== hspd1 – 60 kDa heat shock protein, mitochondrial, Xenopus tropicalis ==

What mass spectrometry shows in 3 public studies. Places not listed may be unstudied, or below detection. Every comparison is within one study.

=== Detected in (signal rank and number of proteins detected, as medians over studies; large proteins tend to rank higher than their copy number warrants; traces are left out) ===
- embryo	no. 23 of 1900 (1 study)
- back skin	no. 83 of 2100 (1 study)
- toe tip	no. 170 of 2300 (1 study)
- toe tip with claw	no. 180 of 2100 (1 study)

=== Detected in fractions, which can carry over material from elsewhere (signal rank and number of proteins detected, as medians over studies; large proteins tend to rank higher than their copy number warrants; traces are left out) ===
- skin, stratum corneum	no. 110 of 1200 (1 study)

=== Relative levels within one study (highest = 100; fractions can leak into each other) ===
- back skin 100, toe tip 47, toe tip with claw 44

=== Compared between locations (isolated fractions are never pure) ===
- Xenopus tropicalis; clawless outer toe tips vs back skin: 2.1-fold lower (n=3)
- Xenopus tropicalis; clawed inner toe tips vs back skin: 2.2-fold lower (n=3)